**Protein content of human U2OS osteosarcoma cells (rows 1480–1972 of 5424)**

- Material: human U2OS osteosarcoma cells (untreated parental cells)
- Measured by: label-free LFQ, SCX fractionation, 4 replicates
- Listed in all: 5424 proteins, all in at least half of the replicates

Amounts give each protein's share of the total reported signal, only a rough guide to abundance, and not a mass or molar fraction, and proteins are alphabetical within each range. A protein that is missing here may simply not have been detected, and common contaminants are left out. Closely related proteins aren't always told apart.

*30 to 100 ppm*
Palmitoyl-protein thioesterase ABHD10, mitochondrial (ABHD10); Actin-binding LIM protein 1 (ABLIM1); Acyl-coenzyme A thioesterase 1 (ACOT1/ACOT2); Low molecular weight phosphotyrosine protein phosphatase (ACP1); Aminoacylase-1 (ACY1); Gamma-adducin (ADD3); Activity-dependent neuroprotector homeobox protein (ADNP); Afadin (AFDN); Protein argonaute-2 (AGO2); Aminoacyl tRNA synthase complex-interacting multifunctional protein 2 (AIMP2); AH receptor-interacting protein (AIP); AP-1 complex subunit mu-1 (AP1M1); AP-1 complex subunit sigma-1A (AP1S1); AP-3 complex subunit delta-1 (AP3D1); Apolipoprotein L2 (APOL2); RNA helicase aquarius (AQR); AT-rich interactive domain-containing protein 1A (ARID1A); ADP-ribosylation factor-like protein 3 (ARL3); Actin-related protein 2/3 complex subunit 3 (ARPC3); Arf-GAP with SH3 domain, ANK repeat and PH domain-containing protein 1 (ASAP1); Ubiquitin-like modifier-activating enzyme ATG7 (ATG7).
Copper transport protein ATOX1 (ATOX1); Sodium/potassium-transporting ATPase subunit beta-1 (ATP1B1); Sodium/potassium-transporting ATPase subunit beta-3 (ATP1B3); Plasma membrane calcium-transporting ATPase 1 (ATP2B1); ATP synthase F(0) complex subunit k, mitochondrial (ATP5MK); Lipid droplet-regulating VLDL assembly factor AUP1 (AUP1); Basal cell adhesion molecule (BCAM); BRCA2 and CDKN1A-interacting protein (BCCIP); Protein bicaudal D homolog 2 (BICD2); BH3-interacting domain death agonist (BID); Bleomycin hydrolase (BLMH); Biliverdin reductase A (BLVRA); BolA-like protein 2 (BOLA2); Integrator complex assembly factor BRAT1 (BRAT1); Protein BRICK1 (BRK1); Transcription factor BTF3 homolog 4 (BTF3L4); Protein BUD31 homolog (BUD31); Calcium/calmodulin-dependent protein kinase type II subunit gamma (CAMK2G); Histone-arginine methyltransferase CARM1 (CARM1); Caspase-8 (CASP8); Carbonyl reductase [NADPH] 1 (CBR1).
Cystathionine beta-synthase (CBS); Coiled-coil domain-containing protein 50 (CCDC50); G2/mitotic-specific cyclin-B1 (CCNB1); Vacuolar fusion protein CCZ1 homolog (CCZ1/CCZ1B); CD2-associated protein (CD2AP); Cell division cycle protein 27 homolog (CDC27); Serine/threonine-protein kinase MRCK alpha (CDC42BPA); Parafibromin (CDC73); Cadherin-2 (CDH2); CDK5 regulatory subunit-associated protein 3 (CDK5RAP3); Cysteine dioxygenase type 1 (CDO1); Centromere protein F (CENPF); Centrosomal protein of 170 kDa (CEP170); Chromosome alignment-maintaining phosphoprotein 1 (CHAMP1); MICOS complex subunit MIC19 (CHCHD3); Charged multivesicular body protein 1a (CHMP1A); Charged multivesicular body protein 4a (CHMP4A); Cold-inducible RNA-binding protein (CIRBP); CDGSH iron-sulfur domain-containing protein 2 (CISD2); Citron Rho-interacting kinase (CIT); CLIP-associating protein 1 (CLASP1).
ATP-dependent Clp protease proteolytic subunit, mitochondrial (CLPP); ATP-dependent clpX-like chaperone, mitochondrial (CLPX); Clathrin light chain B (CLTB); UMP-CMP kinase (CMPK1); Protein canopy homolog 2 (CNPY2); Coilin (COIL); COMM domain-containing protein 8 (COMMD8); COMM domain-containing protein 9 (COMMD9); Catechol O-methyltransferase (COMT); COP9 signalosome complex subunit 6 (COPS6); COP9 signalosome complex subunit 7b (COPS7B); COP9 signalosome complex subunit 8 (COPS8); Coronin-1A (CORO1A); Coronin-1B (CORO1B); Cytochrome c oxidase subunit 6C (COX6C); Cytochrome c oxidase subunit 7A2, mitochondrial (COX7A2); Carboxypeptidase A4 (CPA4); Oxygen-dependent coproporphyrinogen-III oxidase, mitochondrial (CPOX); Cleavage and polyadenylation specificity factor subunit 3 (CPSF3); CREB-binding protein (CREBBP); Crooked neck-like protein 1 (CRNKL1).
Casein kinase II subunit beta (CSNK2B); Beta-catenin-like protein 1 (CTNNBL1); Cullin-1 (CUL1); Cullin-3 (CUL3); Cullin-5 (CUL5); Protein CutA (CUTA); Spliceosome-associated protein CWC27 homolog (CWC27); Cytochrome b5 (CYB5A); Lanosterol 14-alpha demethylase (CYP51A1); Diacylglycerol lipase-beta (DAGLB); DAZ-associated protein 1 (DAZAP1); Putative hydrolase DDAH2 (DDAH2); Probable ATP-dependent RNA helicase DDX10 (DDX10); Probable ATP-dependent RNA helicase DDX20 (DDX20); ATP-dependent RNA helicase DDX50 (DDX50); ATP-dependent RNA helicase DDX54 (DDX54); Probable ATP-dependent RNA helicase DDX56 (DDX56); 7-dehydrocholesterol reductase (DHCR7); Dihydrofolate reductase (DHFR); ATP-dependent RNA helicase DHX29 (DHX29); ATP-dependent DNA/RNA helicase DHX36 (DHX36).
Pre-mRNA-splicing factor ATP-dependent RNA helicase PRP16 (DHX38); Exosome complex exonuclease RRP44 (DIS3); Disks large homolog 1 (DLG1); Disks large-associated protein 5 (DLGAP5); Dynein axonemal assembly factor 5 (DNAAF5); DnaJ homolog subfamily B member 2 (DNAJB2); Deoxynucleotidyltransferase terminal-interacting protein 2 (DNTTIP2); Dedicator of cytokinesis protein 7 (DOCK7); Dolichol-phosphate mannosyltransferase subunit 1 (DPM1); Dynein light chain 2, cytoplasmic (DYNLL2); Dynein light chain roadblock-type 1 (DYNLRB1/DYNLRB2); Elongation factor-like GTPase 1 (EFL1); EH domain-binding protein 1-like protein 1 (EHBP1L1); EH domain-containing protein 2 (EHD2); Zinc phosphodiesterase ELAC protein 2 (ELAC2); Elongator complex protein 1 (ELP1); ER membrane protein complex subunit 1 (EMC1); Ribosomal RNA small subunit methyltransferase NEP1 (EMG1); Alpha-endosulfine (ENSA); Transcription and mRNA export factor ENY2 (ENY2); Epidermal growth factor receptor substrate 15 (EPS15).
Erbin (ERBIN); DNA excision repair protein ERCC-6-like (ERCC6L); Endoplasmic reticulum resident protein 44 (ERP44); Exocyst complex component 4 (EXOC4); Exosome complex component 10 (EXOSC10); Exosome complex component RRP4 (EXOSC2); Exosome complex component RRP41 (EXOSC4); Exosome complex component RRP45 (EXOSC9); EZH inhibitory protein (EZHIP); FAS-associated factor 1 (FAF1); Fumarylacetoacetase (FAH); Protein FAM50A (FAM50A); FAST kinase domain-containing protein 2, mitochondrial (FASTKD2); Four and a half LIM domains protein 1 (FHL1); FH1/FH2 domain-containing protein 1 (FHOD1); Pre-mRNA 3'-end-processing factor FIP1 (FIP1L1); Peptidyl-prolyl cis-trans isomerase FKBP2 (FKBP2); Flotillin-1 (FLOT1); Formin-binding protein 4 (FNBP4); Forkhead box protein K1 (FOXK1); Ras GTPase-activating protein-binding protein 2 (G3BP2).
Large ribosomal subunit protein mL64 (GADD45GIP1); Transcriptional repressor p66-beta (GATAD2B); 1,4-alpha-glucan-branching enzyme (GBE1); Gem-associated protein 4 (GEMIN4); Elongation factor G, mitochondrial (GFM1); Growth hormone-inducible transmembrane protein (GHITM); GRB10-interacting GYF protein 2 (GIGYF2); DNA replication complex GINS protein PSF2 (GINS2); DNA replication complex GINS protein PSF3 (GINS3); Golgi apparatus protein 1 (GLG1); Guanine nucleotide-binding protein-like 1 (GNL1); Glucosamine-6-phosphate deaminase 1 (GNPDA1); Golgin subfamily A member 4 (GOLGA4); Golgi integral membrane protein 4 (GOLIM4); G-patch domain and KOW motifs-containing protein (GPKOW); GPN-loop GTPase 1 (GPN1); Glutamate-rich WD repeat-containing protein 1 (GRWD1); Gasdermin-D (GSDMD); Glutathione reductase, mitochondrial (GSR); General transcription factor 3C polypeptide 1 (GTF3C1); General transcription factor 3C polypeptide 3 (GTF3C3).
Glycogenin-1 (GYG1); HBS1-like protein (HBS1L); Heme-binding protein 2 (HEBP2); Protein HEXIM1 (HEXIM1); Protein HGH1 homolog (HGH1); 3-hydroxyisobutyrate dehydrogenase, mitochondrial (HIBADH); Hypoxia-inducible factor 1-alpha inhibitor (HIF1AN); Adenosine 5'-monophosphoramidase HINT1 (HINT1); Hexokinase-2 (HK2); HLA class I histocompatibility antigen, A alpha chain (HLA-A); High mobility group protein HMGI-C (HMGA2); Non-histone chromosomal protein HMG-14 (HMGN1); High mobility group nucleosome-binding domain-containing protein 5 (HMGN5); Heme oxygenase 1 (HMOX1); Heat shock factor-binding protein 1 (HSBP1); Hsp70-binding protein 1 (HSPBP1); Gamma-interferon-inducible protein 16 (IFI16); Scaffold protein ILK (ILK); Inositol monophosphatase 1 (IMPA1); Importin-11 (IPO11); Importin-8 (IPO8).
Ras GTPase-activating-like protein IQGAP3 (IQGAP3); Isochorismatase domain-containing protein 1 (ISOC1); Integrin alpha-6 (ITGA6); Integrin alpha-V (ITGAV); Lysine-specific histone demethylase 1A (KDM1A); Lysine-specific demethylase 2A (KDM2A); Lysine-specific demethylase 3B (KDM3B); Kinesin-like protein KIF23 (KIF23); Kinesin light chain 2 (KLC2); Kinetochore-associated protein 1 (KNTC1); Importin subunit alpha-5 (KPNA1); Ragulator complex protein LAMTOR4 (LAMTOR4); Inner nuclear membrane protein Man1 (LEMD3); Galectin-related protein (LGALSL); DNA ligase 3 (LIG3); Alpha-2-macroglobulin receptor-associated protein (LRPAP1); Leucine-rich repeat-containing protein 40 (LRRC40); Leucine-rich repeat-containing protein 47 (LRRC47); Large subunit GTPase 1 homolog (LSG1); Cell growth-regulating nucleolar protein (LYAR); Protein LZIC (LZIC).
Mitotic spindle assembly checkpoint protein MAD2A (MAD2L1); Dual specificity mitogen-activated protein kinase kinase 2 (MAP2K2); Dual specificity mitogen-activated protein kinase kinase 3 (MAP2K3); Methionine adenosyltransferase 2 subunit beta (MAT2B); Mini-chromosome maintenance complex-binding protein (MCMBP); Malignant T-cell-amplified sequence 1 (MCTS1); Midasin (MDN1); Protein MEMO1 (MEMO1); Transport and Golgi organization protein 1 homolog (MIA3); Migration and invasion enhancer 1 (MIEN1); MOB kinase activator 1A (MOB1A/MOB1B); Mannosyl-oligosaccharide glucosidase (MOGS); Mortality factor 4-like protein 1 (MORF4L1); U3 small nucleolar ribonucleoprotein protein MPP10 (MPHOSPH10); Large ribosomal subunit protein uL11m (MRPL11); Large ribosomal subunit protein mL39 (MRPL39); Large ribosomal subunit protein mL46 (MRPL46); Large ribosomal subunit protein mL49 (MRPL49); Small ribosomal subunit protein mS40 (MRPS18B); Small ribosomal subunit protein mS22 (MRPS22); Small ribosomal subunit protein uS9m (MRPS9).
Mitochondrial carrier homolog 2 (MTCH2); 5-formyltetrahydrofolate cyclo-ligase (MTHFS); Serine/threonine-protein kinase mTOR (MTOR); Myotrophin (MTPN); NEDD8-activating enzyme E1 regulatory subunit (NAE1); N-acetylneuraminate-9-phosphate synthase (NANS); Gamma-soluble NSF attachment protein (NAPG); NAD(P)H-hydrate epimerase (NAXE); Condensin-2 complex subunit D3 (NCAPD3); Nuclear cap-binding protein subunit 1 (NCBP1); Nuclear receptor corepressor 2 (NCOR2); Protein NDRG1 (NDRG1); Cytochrome c oxidase subunit NDUFA4 (NDUFA4); NADH dehydrogenase [ubiquinone] 1 alpha subcomplex subunit 9, mitochondrial (NDUFA9); NADH dehydrogenase [ubiquinone] 1 beta subcomplex subunit 11, mitochondrial (NDUFB11); NADH dehydrogenase [ubiquinone] flavoprotein 2, mitochondrial (NDUFV2); Negative elongation factor B (NELFB); Neuroguidin (NGDN); Ninein (NIN); 60S ribosomal export protein NMD3 (NMD3); Nitric oxide-associated protein 1 (NOA1).
Nucleolar complex protein 2 homolog (NOC2L); Nitric oxide synthase-interacting protein (NOSIP); GTPase NRas (NRAS); Sterol-4-alpha-carboxylate 3-dehydrogenase, decarboxylating (NSDHL); 5'-nucleotidase domain-containing protein 1 (NT5DC1); Cytosolic Fe-S cluster assembly factor NUBP2 (NUBP2); Nucleoporin NUP188 (NUP188); Nuclear pore complex protein Nup88 (NUP88); Nucleolar and spindle-associated protein 1 (NUSAP1); Nuclear RNA export factor 1 (NXF1); OCIA domain-containing protein 1 (OCIAD1); Protein O-GlcNAcase (OGA); Prolyl 3-hydroxylase 1 (P3H1); Protein kinase C and casein kinase substrate in neurons protein 3 (PACSIN3); RNA polymerase II-associated factor 1 homolog (PAF1); PALM2-AKAP2 fusion protein (PALM2AKAP2); Alpha-parvin (PARVA); Protein PAT1 homolog 1 (PATL1); PRKC apoptosis WT1 regulator protein (PAWR); Protein PBDC1 (PBDC1); PCNA-associated factor (PCLAF).
Prenylcysteine oxidase 1 (PCYOX1); Platelet-derived growth factor receptor beta (PDGFRB); PDZ and LIM domain protein 5 (PDLIM5); Sister chromatid cohesion protein PDS5 homolog B (PDS5B); Pyridoxal-dependent decarboxylase domain-containing protein 1 (PDXDC1); Peroxisomal membrane protein PEX14 (PEX14); Peroxisomal biogenesis factor 19 (PEX19); ATP-dependent 6-phosphofructokinase, muscle type (PFKM); Glycerol-3-phosphate phosphatase (PGP); Phosphorylated adapter RNA export protein (PHAX); Phosphatidylinositol-binding clathrin assembly protein (PICALM); Phosphatidylinositol 4-phosphate 3-kinase C2 domain-containing subunit alpha (PIK3C2A); 1-phosphatidylinositol 4,5-bisphosphate phosphodiesterase beta-3 (PLCB3); 1-phosphatidylinositol 4,5-bisphosphate phosphodiesterase gamma-1 (PLCG1); Pleckstrin homology domain-containing family A member 5 (PLEKHA5); Perilipin-2 (PLIN2); Multifunctional procollagen lysine hydroxylase and glycosyltransferase LH3 (PLOD3); Pyridoxal phosphate homeostasis protein (PLPBP); Pleiotropic regulator 1 (PLRG1); Pogo transposable element with ZNF domain (POGZ); DNA polymerase delta subunit 3 (POLD3).
DNA-directed RNA polymerase I subunit RPA34 (POLR1G); DNA-directed RNA polymerases I, II, and III subunit RPABC1 (POLR2E); Peptidyl-prolyl cis-trans isomerase-like 1 (PPIL1); RING-type E3 ubiquitin-protein ligase PPIL2 (PPIL2); Protein phosphatase 1A (PPM1A); Serine/threonine-protein phosphatase PP1-alpha catalytic subunit (PPP1CA); Serine/threonine-protein phosphatase PP1-gamma catalytic subunit (PPP1CC); Neurabin-2 (PPP1R9B); Serine/threonine-protein phosphatase 2A 56 kDa regulatory subunit delta isoform (PPP2R5D); Serine/threonine-protein phosphatase 2A 56 kDa regulatory subunit epsilon isoform (PPP2R5E); Calcineurin subunit B type 1 (PPP3R1); Serine/threonine-protein phosphatase 4 regulatory subunit 1 (PPP4R1); Serine/threonine-protein phosphatase 4 regulatory subunit 3A (PPP4R3A); Palmitoyl-protein thioesterase 1 (PPT1); Peroxiredoxin-4 (PRDX4); Prolyl endopeptidase-like (PREPL); DNA primase small subunit (PRIM1); cAMP-dependent protein kinase type I-alpha regulatory subunit (PRKAR1A); Protein kinase C iota type (PRKCI); Protein arginine N-methyltransferase 3 (PRMT3); Serine/threonine-protein kinase PRP4 homolog (PRP4K).
U4/U6 small nuclear ribonucleoprotein Prp4 (PRPF4); Ribose-phosphate pyrophosphokinase 1 (PRPS1); Phosphoribosyl pyrophosphate synthase-associated protein 2 (PRPSAP2); Prosaposin (PSAP); 26S proteasome non-ATPase regulatory subunit 5 (PSMD5); Proteasome activator complex subunit 4 (PSME4); Prostaglandin E synthase 2 (PTGES2); Tyrosine-protein phosphatase non-receptor type 1 (PTPN1); Tyrosine-protein phosphatase non-receptor type 11 (PTPN11); Tyrosine-protein phosphatase non-receptor type 2 (PTPN2); Tyrosine-protein phosphatase non-receptor type 23 (PTPN23); Peptidyl-tRNA hydrolase 2, mitochondrial (PTRH2); Pumilio homolog 1 (PUM1); Pumilio homolog 3 (PUM3); Paxillin (PXN); Pyrroline-5-carboxylate reductase 2 (PYCR2); Queuosine 5'-phosphate N-glycosylase/hydrolase (QNG1); Nicotinate-nucleotide pyrophosphorylase [carboxylating] (QPRT); Transcriptional regulator QRICH1 (QRICH1); Rab11 family-interacting protein 1 (RAB11FIP1); Ras-related protein Rab-13 (RAB13).
Ras-related protein Rab-21 (RAB21); Ras-related protein Rab-32 (RAB32); Ras-related protein Rab-35 (RAB35); Rab3 GTPase-activating protein catalytic subunit (RAB3GAP1); Ras-related protein Rab-8A (RAB8A); Geranylgeranyl transferase type-2 subunit beta (RABGGTB); Double-strand-break repair protein rad21 homolog (RAD21); RNA guanine-N7 methyltransferase activating subunit (RAMAC); Ran-binding protein 3 (RANBP3); Ras-related protein Rap-2b (RAP2B); Ribonucleoprotein PTB-binding 1 (RAVER1); Splicing factor 45 (RBM17); RNA-binding protein 26 (RBM26); RNA-binding protein 42 (RBM42); Retinol dehydrogenase 11 (RDH11); Replication factor C subunit 3 (RFC3); Rho-related GTP-binding protein RhoC (RHOC); Rho-related GTP-binding protein RhoG (RHOG); Mitochondrial Rho GTPase 2 (RHOT2); Chaperone Ric-8A (RIC8A); E3 ubiquitin-protein ligase BRE1A (RNF20).
Aminopeptidase B (RNPEP); RNA-binding protein with serine-rich domain 1 (RNPS1); Rho-associated protein kinase 1 (ROCK1); Replication protein A 32 kDa subunit (RPA2); Small ribosomal subunit protein uS12 (RPS23); Ribosomal protein S6 kinase alpha-3 (RPS6KA3); Ras-related protein R-Ras (RRAS); Ribosomal RNA processing protein 1 homolog A (RRP1); U3 small nucleolar RNA-interacting protein 2 (RRP9); Remodeling and spacing factor 1 (RSF1); Ras suppressor protein 1 (RSU1); RNA 3'-terminal phosphate cyclase (RTCA); RNA polymerase-associated protein RTF1 homolog (RTF1); Replication termination factor 2 (RTF2); Protein S100-A6 (S100A6); Histone deacetylase complex subunit SAP18 (SAP18); Small COPII coat GTPase SAR1B (SAR1B); Secretory carrier-associated membrane protein 3 (SCAMP3); Stearoyl-CoA desaturase (SCD); Sec1 family domain-containing protein 1 (SCFD1); Sterol carrier protein 2 (SCP2).
Succinate dehydrogenase [ubiquinone] iron-sulfur subunit, mitochondrial (SDHB); Protein transport protein Sec16A (SEC16A); SEC23-interacting protein (SEC23IP); Translocation protein SEC63 homolog (SEC63); Nucleoporin SEH1 (SEH1L); Septin-10 (SEPTIN10); Serpin B5 (SERPINB5); Splicing factor 3A subunit 2 (SF3A2); Splicing factor 3B subunit 6 (SF3B6); Sphingosine-1-phosphate lyase 1 (SGPL1); Small glutamine-rich tetratricopeptide repeat-containing protein alpha (SGTA); Endophilin-B1 (SH3GLB1); SH3 domain-containing kinase-binding protein 1 (SH3KBP1); SHC-transforming protein 1 (SHC1); Shootin-1 (SHTN1); Paired amphipathic helix protein Sin3a (SIN3A); Solute carrier family 2, facilitated glucose transporter member 1 (SLC2A1); Kanadaptin (SLC4A1AP); Mothers against decapentaplegic homolog 5 (SMAD5); SWI/SNF-related matrix-associated actin-dependent regulator of chromatin subfamily A member 1 (SMARCA1); SWI/SNF-related matrix-associated actin-dependent regulator of chromatin subfamily A member 4 (SMARCA4).
SWI/SNF-related matrix-associated actin-dependent regulator of chromatin subfamily B member 1 (SMARCB1); SWI/SNF-related matrix-associated actin-dependent regulator of chromatin subfamily E member 1 (SMARCE1); SNARE-associated protein Snapin (SNAPIN); U2 small nuclear ribonucleoprotein B'' (SNRPB2); Superoxide dismutase [Mn], mitochondrial (SOD2); Sorbitol dehydrogenase (SORD); Sperm-associated antigen 5 (SPAG5); Kinetochore protein Spc24 (SPC24); Kinetochore protein Spc25 (SPC25); Serum response factor-binding protein 1 (SRFBP1); Signal recognition particle 19 kDa protein (SRP19); Serine/arginine repetitive matrix protein 1 (SRRM1); Signal transducing adapter molecule 1 (STAM); Serine/threonine-protein kinase 26 (STK26); Striatin (STRN); Dolichyl-diphosphooligosaccharide--protein glycosyltransferase subunit STT3B (STT3B); Syntaxin-7 (STX7); Succinate--CoA ligase [ADP-forming] subunit beta, mitochondrial (SUCLA2); Small ubiquitin-related modifier 1 (SUMO1); Transcription elongation factor SPT6 (SUPT6H); ATP-dependent RNA helicase SUPV3L1, mitochondrial (SUPV3L1).
Surfeit locus protein 4 (SURF4); Switch-associated protein 70 (SWAP70); Synapse-associated protein 1 (SYAP1); Nesprin-1 (SYNE1); Nesprin-2 (SYNE2); Synaptogyrin-2 (SYNGR2); Tubulin-specific chaperone E (TBCE); Very-long-chain enoyl-CoA reductase (TECR); Trans-Golgi network integral membrane protein 2 (TGOLN2); THO complex subunit 2 (THOC2); Nucleolysin TIAR (TIAL1); Mitochondrial import inner membrane translocase subunit Tim13 (TIMM13); TIP41-like protein (TIPRL); Talin-2 (TLN2); Transmembrane 9 superfamily member 4 (TM9SF4); Transmembrane emp24 domain-containing protein 2 (TMED2); Transmembrane emp24 domain-containing protein 9 (TMED9); Transmembrane protein 214 (TMEM214); Thioredoxin-related transmembrane protein 2 (TMX2); Target of Myb1 membrane trafficking protein (TOM1); DNA topoisomerase 2-beta (TOP2B).
Trafficking protein particle complex subunit 3 (TRAPPC3); Cdc42-interacting protein 4 (TRIP10); E3 ubiquitin-protein ligase TRIP12 (TRIP12); Thyroid receptor-interacting protein 6 (TRIP6); Transformation/transcription domain-associated protein (TRRAP); Pre-rRNA-processing protein TSR1 homolog (TSR1); Tubulin--tyrosine ligase-like protein 12 (TTLL12); Tubulin gamma-1 chain (TUBG1/TUBG2); Thioredoxin domain-containing protein 12 (TXNDC12); Thioredoxin domain-containing protein 17 (TXNDC17); Ubiquitin-conjugating enzyme E2 D3 (UBE2D3/UBE2D2); NEDD8-conjugating enzyme Ubc12 (UBE2M); Ubiquitin-conjugating enzyme E2 S (UBE2S); Ubiquitin-conjugating enzyme E2 variant 2 (UBE2V2); Ubiquitin-conjugating enzyme E2 Z (UBE2Z); Ubiquitin-protein ligase E3A (UBE3A); Ubiquitin conjugation factor E4 B (UBE4B); Ubiquitin-like domain-containing CTD phosphatase 1 (UBLCP1); Ubiquilin-2 (UBQLN2); E3 ubiquitin-protein ligase UBR5 (UBR5); Nucleolar transcription factor 1 (UBTF).
UBX domain-containing protein 7 (UBXN7); Ubiquitin-fold modifier 1 (UFM1); E3 ubiquitin-protein ligase UHRF1 (UHRF1); Protein unc-13 homolog D (UNC13D); Ubiquitin carboxyl-terminal hydrolase 10 (USP10); Ubiquitin carboxyl-terminal hydrolase 11 (USP11); Ubiquitin carboxyl-terminal hydrolase 47 (USP47); Ubiquitin carboxyl-terminal hydrolase 9X (USP9X/USP9Y); U3 small nucleolar RNA-associated protein 18 homolog (UTP18); Small subunit processome component 20 homolog (UTP20); U3 small nucleolar RNA-associated protein 4 homolog (UTP4); Vacuolar protein sorting-associated protein 29 (VPS29); Vacuolar protein sorting-associated protein 4A (VPS4A); Vesicle transport through interaction with t-SNAREs homolog 1B (VTI1B); WASH complex subunit 2A (WASHC2A); WD repeat-containing protein 18 (WDR18); WD repeat-containing protein 36 (WDR36); WD repeat-containing protein 43 (WDR43); WD repeat-containing protein 75 (WDR75); Methylosome protein WDR77 (WDR77); Pre-mRNA-splicing regulator WTAP (WTAP).
Pre-mRNA-splicing factor SYF1 (XAB2); Tyrosine--tRNA ligase, mitochondrial (YARS2); Tyrosine-protein kinase Yes (YES1); ATP-dependent zinc metalloprotease YME1L1 (YME1L1); Zinc finger CCCH domain-containing protein 14 (ZC3H14); Zinc finger CCCH-type antiviral protein 1 (ZC3HAV1); DBIRD complex subunit ZNF326 (ZNF326); Cytoplasmic 60S subunit biogenesis factor ZNF622 (ZNF622); Zinc finger Ran-binding domain-containing protein 2 (ZRANB2); Centromere/kinetochore protein zw10 homolog (ZW10).